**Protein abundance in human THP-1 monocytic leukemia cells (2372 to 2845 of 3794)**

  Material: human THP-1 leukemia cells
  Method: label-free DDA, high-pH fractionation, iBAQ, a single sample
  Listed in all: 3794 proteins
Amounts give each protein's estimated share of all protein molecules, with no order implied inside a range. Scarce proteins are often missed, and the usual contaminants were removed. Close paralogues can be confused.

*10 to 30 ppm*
gene	protein
CLPTM1L	Lipid scramblase CLPTM1L
IVNS1ABP	Influenza virus NS1A-binding protein
LANCL1	Glutathione S-transferase LANCL1
NUDT16	U8 snoRNA-decapping enzyme
TRAF6	TNF receptor-associated factor 6

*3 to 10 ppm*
gene	protein name
AAR2	Protein AAR2 homolog
ABT1	Activator of basal transcription 1
ACAD9	Complex I assembly factor ACAD9, mitochondrial
ACOT9	Acyl-coenzyme A thioesterase 9, mitochondrial
ACOX1	Peroxisomal acyl-coenzyme A oxidase 1
ACSL1	Long-chain-fatty-acid--CoA ligase 1
ADAM10	Disintegrin and metalloproteinase domain-containing protein 10
AFG2A	ATPase family gene 2 protein homolog A
AFG2B	ATPase family gene 2 protein homolog B
AGL	Glycogen debranching enzyme
ALG9	Alpha-1,2-mannosyltransferase ALG9
ANAPC4	Anaphase-promoting complex subunit 4
ANAPC7	Anaphase-promoting complex subunit 7
ANKHD1	Ankyrin repeat and KH domain-containing protein 1
ANKLE2	Ankyrin repeat and LEM domain-containing protein 2
AP1G2	AP-1 complex subunit gamma-like 2
APOOL	MICOS complex subunit MIC27
ARAP1	Arf-GAP with Rho-GAP domain, ANK repeat and PH domain-containing protein 1
ARFGAP3	ADP-ribosylation factor GTPase-activating protein 3
ARFGEF1	Brefeldin A-inhibited guanine nucleotide-exchange protein 1
ARFGEF2	Brefeldin A-inhibited guanine nucleotide-exchange protein 2
ARHGAP17	Rho GTPase-activating protein 17
ARHGAP4	Rho GTPase-activating protein 4
ARHGEF7	Rho guanine nucleotide exchange factor 7
ARIH1	E3 ubiquitin-protein ligase ARIH1
ARRB2	Beta-arrestin-2
ATF7IP	Activating transcription factor 7-interacting protein 1
BACC1	BPTF-associated chromatin complex component 1
BAG4	BAG family molecular chaperone regulator 4
BAZ2A	Bromodomain adjacent to zinc finger domain protein 2A
BCL2L13	Bcl-2-like protein 13
BICD2	Protein bicaudal D homolog 2
BLMH	Bleomycin hydrolase
BRCC3	Lys-63-specific deubiquitinase BRCC36
BRK1	Protein BRICK1
BSDC1	BSD domain-containing protein 1
BTAF1	TATA-binding protein-associated factor 172
BUB1B	Mitotic checkpoint serine/threonine-protein kinase BUB1 beta
C1QBP	Complement component 1 Q subcomponent-binding protein, mitochondrial
C3orf38	Uncharacterized protein C3orf38
CA1	Carbonic anhydrase 1
CA8	Carbonic anhydrase-related protein
CAMK2G/CAMK2B	Calcium/calmodulin-dependent protein kinase type II subunit gamma
CANT1	Soluble calcium-activated nucleotidase 1
CARD9	Caspase recruitment domain-containing protein 9
CBFA2T3	Protein CBFA2T3
CBX5	Chromobox protein homolog 5
CC2D1A	Coiled-coil and C2 domain-containing protein 1A
CCDC117	Coiled-coil domain-containing protein 117
CCDC134	Coiled-coil domain-containing protein 134
CDC20	Cell division cycle protein 20 homolog
CDK11B/CDK11A	Cyclin-dependent kinase 11B
CDK12	Cyclin-dependent kinase 12
CENPC	Centromere protein C
CENPF	Centromere protein F
CENPV	Centromere protein V
CEP43	Centrosomal protein 43
CHAF1A	Chromatin assembly factor 1 subunit A
CHAF1B	Chromatin assembly factor 1 subunit B
CHAMP1	Chromosome alignment-maintaining phosphoprotein 1
CHD1L	Chromodomain-helicase-DNA-binding protein 1-like
CHD8	Chromodomain-helicase-DNA-binding protein 8
CKAP2	Cytoskeleton-associated protein 2
CLASP1	CLIP-associating protein 1
CLK4/CLK1	Dual specificity protein kinase CLK4
CLPB	Mitochondrial disaggregase
CNOT10	CCR4-NOT transcription complex subunit 10
COG2	Conserved oligomeric Golgi complex subunit 2
COG3	Conserved oligomeric Golgi complex subunit 3
COLGALT1	Procollagen galactosyltransferase 1
COMMD3	COMM domain-containing protein 3
COMTD1	Catechol O-methyltransferase domain-containing protein 1
COQ5	2-methoxy-6-polyprenyl-1,4-benzoquinol methylase, mitochondrial
CPSF3	Cleavage and polyadenylation specificity factor subunit 3
CSNK1D	Casein kinase I isoform delta
CTCF	Transcriptional repressor CTCF
CTNNA1	Catenin alpha-1
CTNNBL1	Beta-catenin-like protein 1
CTSA	Lysosomal protective protein
CUL3	Cullin-3
CWC27	Spliceosome-associated protein CWC27 homolog
CXXC1	CXXC-type zinc finger protein 1
CYFIP1	Cytoplasmic FMR1-interacting protein 1
DBT	Lipoamide acyltransferase component of branched-chain alpha-keto acid dehydrogenase complex, mitochondrial
DCAF1	DDB1- and CUL4-associated factor 1
DCAF13	DDB1- and CUL4-associated factor 13
DCAF4/DCAF4L1	DDB1- and CUL4-associated factor 4
DCAF7	DDB1- and CUL4-associated factor 7
DCK	Deoxycytidine kinase
DDX23	Probable ATP-dependent RNA helicase DDX23
DDX28	Probable ATP-dependent RNA helicase DDX28
DERPC	Decreased expression in renal and prostate cancer protein
DHX29	ATP-dependent RNA helicase DHX29
DHX8	ATP-dependent RNA helicase DHX8
DICER1	Endoribonuclease Dicer
DIDO1	Death-inducer obliterator 1
DIPK2A	Divergent protein kinase domain 2A
DIS3L	DIS3-like exonuclease 1
DKFZp686O15119	glutaminase
DLG1	Disks large homolog 1
DNAJC13	DnaJ homolog subfamily C member 13
DNAJC6	Auxilin
DOCK8	Dedicator of cytokinesis protein 8
DOK3	Docking protein 3
DPH5	Diphthine methyl ester synthase
DRG1	Developmentally-regulated GTP-binding protein 1
DSN1	Kinetochore-associated protein DSN1 homolog
DUS2	tRNA-dihydrouridine(20) synthase [NAD(P)+]-like
DVL2	Segment polarity protein dishevelled homolog DVL-2
DVL3	Segment polarity protein dishevelled homolog DVL-3
EARS2	Nondiscriminating glutamyl-tRNA synthetase EARS2, mitochondrial
EEF2K	Eukaryotic elongation factor 2 kinase
EIF2AK1	Eukaryotic translation initiation factor 2-alpha kinase 1
EIF4E2	Eukaryotic translation initiation factor 4E type 2
ELL	RNA polymerase II elongation factor ELL
ELP2	Elongator complex protein 2
EML2	Echinoderm microtubule-associated protein-like 2
EP400	E1A-binding protein p400
EPPK1	Epiplakin
ERC1/ERC2	ELKS/Rab6-interacting/CAST family member 1
ERGIC2	Endoplasmic reticulum-Golgi intermediate compartment protein 2
ETFDH	Electron transfer flavoprotein-ubiquinone oxidoreductase, mitochondrial
EXOC2	Exocyst complex component 2
EXOC4	Exocyst complex component 4
FAM117A	Protein FAM117A
FAM20B	Glycosaminoglycan xylosylkinase
FAM83D	Protein FAM83D
FAR1	Fatty acyl-CoA reductase 1
FBXL18	F-box/LRR-repeat protein 18
FBXO30	F-box only protein 30
FBXO9	F-box only protein 9
FLYWCH2	FLYWCH family member 2
FN1	Fibronectin
FOXRED1	FAD-dependent oxidoreductase domain-containing protein 1
FRRS1	Ferric-chelate reductase 1
GAK	Cyclin-G-associated kinase
GALNT1	Polypeptide N-acetylgalactosaminyltransferase 1
GALNT5	Polypeptide N-acetylgalactosaminyltransferase 5
GBF1	Golgi-specific brefeldin A-resistance guanine nucleotide exchange factor 1
GEMIN4	Gem-associated protein 4
GLA	Alpha-galactosidase A
GLE1	mRNA export factor GLE1
GNL2	Nucleolar GTP-binding protein 2
GOPC	Golgi-associated PDZ and coiled-coil motif-containing protein
GPD1L	Glycerol-3-phosphate dehydrogenase 1-like protein
GPD2	Glycerol-3-phosphate dehydrogenase, mitochondrial
GRAP2	GRB2-related adapter protein 2
GRIPAP1	GRIP1-associated protein 1
GRN	Progranulin
GSE1	Genetic suppressor element 1
GSS	Glutathione synthetase
GTF3C1	General transcription factor 3C polypeptide 1
GTPBP3	5-taurinomethyluridine-[tRNA] synthase subunit GTPB3, mitochondrial
GTPBP6	Putative GTP-binding protein 6
GTSE1	G2 and S phase-expressed protein 1
GUF1	Translation factor GUF1, mitochondrial
HACD2	Very-long-chain (3R)-3-hydroxyacyl-CoA dehydratase 2
HAUS1	HAUS augmin-like complex subunit 1
HERC4	Probable E3 ubiquitin-protein ligase HERC4
HJURP	Holliday junction recognition protein
HLA-A	HLA class I histocompatibility antigen, A alpha chain
HMMR	Hyaluronan mediated motility receptor
HSH2D	Hematopoietic SH2 domain-containing protein
IDI1	Isopentenyl-diphosphate Delta-isomerase 1
IFT88	Intraflagellar transport protein 88 homolog
IKZF1	DNA-binding protein Ikaros
ILVBL	2-hydroxyacyl-CoA lyase 2
INTS1	Integrator complex subunit 1
INTS13	Integrator complex subunit 13
INTS2	Integrator complex subunit 2
INTS5	Integrator complex subunit 5
IPO9	Importin-9
IQGAP2	Ras GTPase-activating-like protein IQGAP2
IREB2	Iron-responsive element-binding protein 2
IRF2BP2	Interferon regulatory factor 2-binding protein 2
IRF2BPL	Probable E3 ubiquitin-protein ligase IRF2BPL
ITCH	E3 ubiquitin-protein ligase Itchy homolog
JMJD4	2-oxoglutarate and iron-dependent oxygenase JMJD4
KATNA1	Katanin p60 ATPase-containing subunit A1
KDM5B	Lysine-specific demethylase 5B
KGD4	Alpha-ketoglutarate dehydrogenase component 4
KIF15	Kinesin-like protein KIF15
KIFBP	KIF-binding protein
KLC2	Kinesin light chain 2
KLC4	Kinesin light chain 4
KLF13	Krueppel-like factor 13
KRI1	Protein KRI1 homolog
KSR1	Kinase suppressor of Ras 1
LAMTOR5	Ragulator complex protein LAMTOR5
LATS1	Serine/threonine-protein kinase LATS1
LBR	Delta(14)-sterol reductase LBR
LDB1	LIM domain-binding protein 1
LEMD2	LEM domain-containing protein 2
LETMD1	LETM1 domain-containing protein 1
LNPEP	Leucyl-cystinyl aminopeptidase
LUZP1	Leucine zipper protein 1
LZTR1	Leucine-zipper-like transcriptional regulator 1
MACO1	Macoilin
MALT1	Mucosa-associated lymphoid tissue lymphoma translocation protein 1
MAN2A2	Alpha-mannosidase 2x
MAP1S	Microtubule-associated protein 1S
MAP3K4	Mitogen-activated protein kinase kinase kinase 4
MAPK10	Mitogen-activated protein kinase 10
MAPKAP1	Target of rapamycin complex 2 subunit MAPKAP1
MARK2	Serine/threonine-protein kinase MARK2
MCOLN1	Mucolipin-1
MCRS1	Microspherule protein 1
METTL14	N(6)-adenosine-methyltransferase non-catalytic subunit METTL14
MGAT2	Alpha-1,6-mannosyl-glycoprotein 2-beta-N-acetylglucosaminyltransferase
MGRN1	E3 ubiquitin-protein ligase MGRN1
MIA3	Transport and Golgi organization protein 1 homolog
MICAL2	[F-actin]-monooxygenase MICAL2
MICALL2	MICAL-like protein 2
MMS22L	Protein MMS22-like
MNDA	Myeloid cell nuclear differentiation antigen
MRPL21	Large ribosomal subunit protein bL21m
MRPL22	Large ribosomal subunit protein uL22m
MRPL45	Large ribosomal subunit protein mL45
MRPS12	Small ribosomal subunit protein uS12m
MTG2	Mitochondrial ribosome-associated GTPase 2
MTMR4	Phosphatidylinositol-3,5-bisphosphate 3-phosphatase MTMR4
MVK	Mevalonate kinase
MYDGF	Myeloid-derived growth factor
N4BP1	NEDD4-binding protein 1
NAB2	NGFI-A-binding protein 2
NADK	NAD kinase
NAGK	N-acetyl-D-glucosamine kinase
NARF	Nuclear prelamin A recognition factor
NBAS	NBAS subunit of NRZ tethering complex
NCAPG2	Condensin-2 complex subunit G2
NCEH1	Neutral cholesterol ester hydrolase 1
NCKAP1	Nck-associated protein 1
NCOA6	Nuclear receptor coactivator 6
NCR3LG1	Natural cytotoxicity triggering receptor 3 ligand 1
NDRG3	Protein NDRG3
NDUFAF1	Complex I intermediate-associated protein 30, mitochondrial
NDUFB9	NADH dehydrogenase [ubiquinone] 1 beta subcomplex subunit 9
NDUFS1	NADH-ubiquinone oxidoreductase 75 kDa subunit, mitochondrial
NECAP1	Adaptin ear-binding coat-associated protein 1
NEDD1	Protein NEDD1
NELFCD	Negative elongation factor C/D
NELFE	Negative elongation factor E
NEMF	Ribosome quality control complex subunit NEMF
NENF	Neudesin
NEPRO	Nucleolus and neural progenitor protein
NEU1	Sialidase-1
NFATC2	Nuclear factor of activated T-cells, cytoplasmic 2
NFKB1	Nuclear factor NF-kappa-B p105 subunit
NHLRC3	NHL repeat-containing protein 3
NIPSNAP3A	Protein NipSnap homolog 3A
NKAP	NF-kappa-B-activating protein
NKTR	NK-tumor recognition protein
NOC2L	Nucleolar complex protein 2 homolog
NOCT	Nocturnin
NOM1	Nucleolar MIF4G domain-containing protein 1
NPLOC4	Nuclear protein localization protein 4 homolog
NPRL3	GATOR1 complex protein NPRL3
NR3C1	Glucocorticoid receptor
NT5DC1	5'-nucleotidase domain-containing protein 1
NUP85	Nuclear pore complex protein Nup85
OGFR	Opioid growth factor receptor
ORC1	Origin recognition complex subunit 1
ORC2	Origin recognition complex subunit 2
ORC3	Origin recognition complex subunit 3
OS9	Protein OS-9
OSBPL8	Oxysterol-binding protein-related protein 8
OXSM	3-oxoacyl-[acyl-carrier-protein] synthase, mitochondrial
PARD3	Partitioning defective 3 homolog
PARG	Poly(ADP-ribose) glycohydrolase
PBX2	Pre-B-cell leukemia transcription factor 2
PCBD2	Pterin-4-alpha-carbinolamine dehydratase 2
PDCD2L	Programmed cell death protein 2-like
PDIA5	Protein disulfide-isomerase A5
PDLIM7	PDZ and LIM domain protein 7
PDS5B	Sister chromatid cohesion protein PDS5 homolog B
PFKFB2	6-phosphofructo-2-kinase/fructose-2,6-bisphosphatase 2
PHKG2	Phosphorylase b kinase gamma catalytic chain, liver/testis isoform
PHYH	Phytanoyl-CoA dioxygenase, peroxisomal
PI4K2A	Phosphatidylinositol 4-kinase type 2-alpha
PI4KA	Phosphatidylinositol 4-kinase alpha
PIK3R1	Phosphatidylinositol 3-kinase regulatory subunit alpha
PIK3R4	Phosphoinositide 3-kinase regulatory subunit 4
PISD	Phosphatidylserine decarboxylase proenzyme, mitochondrial
PITRM1	Presequence protease, mitochondrial
PKN1	Serine/threonine-protein kinase N1
PKN2	Serine/threonine-protein kinase N2
PKP2	Plakophilin-2
PLBD2	Putative phospholipase B-like 2
PLCD1	1-phosphatidylinositol 4,5-bisphosphate phosphodiesterase delta-1
PLCG1	1-phosphatidylinositol 4,5-bisphosphate phosphodiesterase gamma-1
PLOD3	Multifunctional procollagen lysine hydroxylase and glycosyltransferase LH3
PMS2P11	Putative postmeiotic segregation increased 2-like protein 11
POGZ	Pogo transposable element with ZNF domain
POLB	DNA polymerase beta
POLR1B	DNA-directed RNA polymerase I subunit RPA2
POLR3E	DNA-directed RNA polymerase III subunit RPC5
PPFIA1	Liprin-alpha-1
PPIL4	Peptidyl-prolyl cis-trans isomerase-like 4
PPIP5K2	Inositol hexakisphosphate and diphosphoinositol-pentakisphosphate kinase 2
PPP1R8	Nuclear inhibitor of protein phosphatase 1
PPP3CB	Serine/threonine-protein phosphatase 2B catalytic subunit beta isoform
PPP3R1	Calcineurin subunit B type 1
PPP4R1	Serine/threonine-protein phosphatase 4 regulatory subunit 1
PPP6R1	Serine/threonine-protein phosphatase 6 regulatory subunit 1
PRKD2	Serine/threonine-protein kinase D2
PRORP	Mitochondrial ribonuclease P catalytic subunit
PRPF18	Pre-mRNA-splicing factor 18
PRPF39	Pre-mRNA-processing factor 39
PRRC2A	Protein PRRC2A
PRTFDC1	Phosphoribosyltransferase domain-containing protein 1
PTK2B	Protein-tyrosine kinase 2-beta
PTPN23	Tyrosine-protein phosphatase non-receptor type 23
PTPRF	Receptor-type tyrosine-protein phosphatase F
PUS10	tRNA pseudouridine synthase Pus10
PXK	PX domain-containing protein kinase-like protein
R3HDM1	R3H domain-containing protein 1
RAB4A	Ras-related protein Rab-4A
RABEP1	Rab GTPase-binding effector protein 1
RABEPK	Rab9 effector protein with kelch motifs
RABGGTA	Geranylgeranyl transferase type-2 subunit alpha
RAD23B	UV excision repair protein RAD23 homolog B
RAF1	RAF proto-oncogene serine/threonine-protein kinase
RBM27	RNA-binding protein 27
RBM33	RNA-binding protein 33
RBPJ	Recombining binding protein suppressor of hairless
RCL1	RNA 3'-terminal phosphate cyclase-like protein
RCN1	Reticulocalbin-1
RDH14	Retinol dehydrogenase 14
RENBP	N-acylglucosamine 2-epimerase
REPS1	RalBP1-associated Eps domain-containing protein 1
RMND5A	E3 ubiquitin-protein transferase RMND5A
RNASET2	Ribonuclease T2
RNF113A	E3 ubiquitin-protein ligase RNF113A
RNF14	E3 ubiquitin-protein ligase RNF14
RNGTT	mRNA-capping enzyme
RNMT	mRNA cap guanine-N(7) methyltransferase
RPAP1	RNA polymerase II-associated protein 1
RPGR	X-linked retinitis pigmentosa GTPase regulator
RPUSD1	RNA pseudouridylate synthase domain-containing protein 1
RSBN1	Lysine-specific demethylase 9
RSF1	Remodeling and spacing factor 1
RUFY1	RUN and FYVE domain-containing protein 1
RUNX2	Runt-related transcription factor 2
SACS	Sacsin
SAMHD1	Deoxynucleoside triphosphate triphosphohydrolase SAMHD1
SATB1	DNA-binding protein SATB1
SCAF1	Splicing factor, arginine/serine-rich 19
SCAF4	SR-related and CTD-associated factor 4
SCFD1	Sec1 family domain-containing protein 1
SDHB	Succinate dehydrogenase [ubiquinone] iron-sulfur subunit, mitochondrial
SEC24B	Protein transport protein Sec24B
SEH1L	Nucleoporin SEH1
SEPHS2	Selenide, water dikinase 2
SEPTIN11	Septin-11
SF3B6	Splicing factor 3B subunit 6
SHPK	Sedoheptulokinase
SIRT1	NAD-dependent protein deacetylase sirtuin-1
SIRT6	NAD-dependent protein deacylase sirtuin-6
SLC1A4	Neutral amino acid transporter A
SLC25A19	Mitochondrial thiamine pyrophosphate carrier
SLC27A4	Long-chain fatty acid transport protein 4
SLC35E1	Solute carrier family 35 member E1
SLTM	SAFB-like transcription modulator
SLX4	Structure-specific endonuclease subunit SLX4
SMAD5/SMAD1	Mothers against decapentaplegic homolog 5
SMARCD1	SWI/SNF-related matrix-associated actin-dependent regulator of chromatin subfamily D member 1
SMG9	Nonsense-mediated mRNA decay factor SMG9
SMYD2	N-lysine methyltransferase SMYD2
SNRNP70	U1 small nuclear ribonucleoprotein 70 kDa
SNX27	Sorting nexin-27
SNX6	Sorting nexin-6
SNX8	Sorting nexin-8
SORBS3	Vinexin
SPAG5	Sperm-associated antigen 5
SPC25	Kinetochore protein Spc25
SPIN4	Spindlin-4
SPTAN1	Spectrin alpha chain, non-erythrocytic 1
SREBF2	Sterol regulatory element-binding protein 2
SRPK2	SRSF protein kinase 2
SRXN1	Sulfiredoxin-1
STAG1	Cohesin subunit SA-1
STAT5B	Signal transducer and activator of transcription 5B
STIM1	Stromal interaction molecule 1
STRN4	Striatin-4
SUGP1	SURP and G-patch domain-containing protein 1
SUMF2	Sulfatase-modifying factor 2
SUPT6H	Transcription elongation factor SPT6
TAF1C	TATA box-binding protein-associated factor RNA polymerase I subunit C
TAF5	Transcription initiation factor TFIID subunit 5
TBC1D24	TBC1 domain family member 24
TBC1D4	TBC1 domain family member 4
TBK1	Serine/threonine-protein kinase TBK1
TELO2	Telomere length regulation protein TEL2 homolog
TES	Testin
TFB2M	Dimethyladenosine transferase 2, mitochondrial
TGM2	Protein-glutamine gamma-glutamyltransferase 2
THAP11	THAP domain-containing protein 11
TIMM44	Mitochondrial import inner membrane translocase subunit TIM44
TJP1	Tight junction protein 1
TMEM205	Transmembrane protein 205
TMEM209	Transmembrane protein 209
TMEM43	Transmembrane protein 43
TOMM40L	Mitochondrial import receptor subunit TOM40B
TONSL	Tonsoku-like protein
TOP3B	DNA topoisomerase 3-beta-1
TOR1AIP2	Torsin-1A-interacting protein 2
TP53BP1	TP53-binding protein 1
TRAFD1	TRAF-type zinc finger domain-containing protein 1
TRAPPC11	Trafficking protein particle complex subunit 11
TRIM21	E3 ubiquitin-protein ligase TRIM21
TRIM56	E3 ubiquitin-protein ligase TRIM56
TRMT61A	tRNA (adenine(58)-N(1))-methyltransferase catalytic subunit TRMT61A
TRMU	Mitochondrial tRNA-specific 2-thiouridylase 1
TRPC4AP	Short transient receptor potential channel 4-associated protein
TSC1	Hamartin
TST	Thiosulfate sulfurtransferase
TTC1	Tetratricopeptide repeat protein 1
TTC38	Tetratricopeptide repeat protein 38
TTI1	TELO2-interacting protein 1 homolog
TUBB3	Tubulin beta-3 chain
TYW1	S-adenosyl-L-methionine-dependent tRNA 4-demethylwyosine synthase TYW1
UBE3C	Ubiquitin-protein ligase E3C
UGDH	UDP-glucose 6-dehydrogenase
UGT8	2-hydroxyacylsphingosine 1-beta-galactosyltransferase
UIMC1	BRCA1-A complex subunit RAP80
USP19	Ubiquitin carboxyl-terminal hydrolase 19
USP24	Ubiquitin carboxyl-terminal hydrolase 24
USP39	Ubiquitin carboxyl-terminal hydrolase 39
USP42	Ubiquitin carboxyl-terminal hydrolase 42
USP7	Ubiquitin carboxyl-terminal hydrolase 7
VAC14	Protein VAC14 homolog
VARS2	Valine--tRNA ligase, mitochondrial
VIRMA	Protein virilizer homolog
VPS11	Vacuolar protein sorting-associated protein 11 homolog
VPS16	Vacuolar protein sorting-associated protein 16 homolog
VPS26B	Vacuolar protein sorting-associated protein 26B
VPS33A	Vacuolar protein sorting-associated protein 33A
VPS37A	Vacuolar protein sorting-associated protein 37A
VRK2	Serine/threonine-protein kinase VRK2
WAPL	Wings apart-like protein homolog
WASHC1/WASH2P/WASH3P	WASH complex subunit 1
WASHC2C	WASH complex subunit 2C
WDR36	WD repeat-containing protein 36
WDR45B	WD repeat domain phosphoinositide-interacting protein 3
WDR7	WD repeat-containing protein 7
WNK1	Serine/threonine-protein kinase WNK1
WNK4	Serine/threonine-protein kinase WNK4
WRAP73	WD repeat-containing protein WRAP73
WWP2	NEDD4-like E3 ubiquitin-protein ligase WWP2
XAB2	Pre-mRNA-splicing factor SYF1
XPNPEP3	Xaa-Pro aminopeptidase 3
XPO6	Exportin-6
YTHDC2	3'-5' RNA helicase YTHDC2
ZFP36L2	mRNA decay activator protein ZFP36L2
ZFR	Zinc finger RNA-binding protein
ZGPAT	Zinc finger CCCH-type with G patch domain-containing protein
ZMIZ2/ZMIZ1	Zinc finger MIZ domain-containing protein 2
ZMYM2	Zinc finger MYM-type protein 2
ZMYM3	Zinc finger MYM-type protein 3
ZMYM4	Zinc finger MYM-type protein 4
ZNF131	Zinc finger protein 131
ZNF22	Zinc finger protein 22
ZNF277	Zinc finger protein 277
ZNF574	Zinc finger protein 574
ZNF580	Zinc finger protein 580
ZNF622	Cytoplasmic 60S subunit biogenesis factor ZNF622
ZNF691	Zinc finger protein 691
ZNF787	Zinc finger protein 787
ZNG1B/ZNG1A/ZNG1F/…	Zinc-regulated GTPase metalloprotein activator 1B